pyrB – Aspartate carbamoyltransferase catalytic subunit in Streptomyces coelicolor [Q9KXR2]

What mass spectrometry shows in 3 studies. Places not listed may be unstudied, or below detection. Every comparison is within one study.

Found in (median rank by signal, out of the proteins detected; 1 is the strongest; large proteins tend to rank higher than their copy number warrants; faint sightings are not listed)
cultured cells; no. 990 of 1800 (3 studies, 380 to 1300)

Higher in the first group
strain 2H1I vs wild type, in Streptomyces coelicolor colonies grown on SFM agar: 25× (n=3)
strain 9H1A vs wild type, in Streptomyces coelicolor colonies grown on SFM agar: 25× (n=3)

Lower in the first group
strain 2H1A vs wild type, in Streptomyces coelicolor colonies grown on SFM agar: 1.8× (n=3)